== Labeo rohita Peptidyl-prolyl cis-trans isomerase (ROHU_024689) ==

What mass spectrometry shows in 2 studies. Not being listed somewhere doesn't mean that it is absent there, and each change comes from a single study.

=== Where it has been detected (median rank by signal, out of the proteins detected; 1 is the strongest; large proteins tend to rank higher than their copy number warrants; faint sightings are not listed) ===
- kidney (Labeo rohita with Edwardsiella tarda) — rank 370 of 660 (1 study)
- intestine — rank 660 of 2000 (1 study)
- kidney — rank 490 of 820 (1 study)